At2g44870 (Expressed protein) in Arabidopsis thaliana

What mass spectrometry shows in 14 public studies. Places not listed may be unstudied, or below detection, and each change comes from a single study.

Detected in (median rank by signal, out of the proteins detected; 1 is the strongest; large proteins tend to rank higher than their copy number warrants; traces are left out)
shoot; no. 1100 of 6000 (3 studies, 890 to 1400)
seedling; no. 2800 of 5800 (3 studies, 2200 to 3300)
whole plant; no. 2700 of 4600 (3 studies, 2200 to 2900)
seed; no. 4300 of 7800 (1 study)

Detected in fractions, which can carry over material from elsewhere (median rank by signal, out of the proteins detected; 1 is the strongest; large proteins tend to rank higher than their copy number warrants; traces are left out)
shoot, thylakoids; no. 500 of 2600 (1 study)

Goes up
KEA3.2-GFP expression vs kea3-1 mutant [BN-PAGE band 2 of solubilized thylakoid membranes from Arabidopsis thaliana leaves]: quantified only in KEA3.2-GFP in kea3-1 (n=3)
8 h high light vs normal light [leaves of 5-week-old Arabidopsis thaliana Col-0 plants]: 2× (n=4)
gun1-101 clpc1 double mutant (20 days) vs wild type (11 days) [seedlings of Arabidopsis thaliana Col-0]: quantified only in gun1 clpc1 double (n=3)
light-grown vs dark-grown [Arabidopsis thaliana cell suspension cultures]: 2.6× (n=4)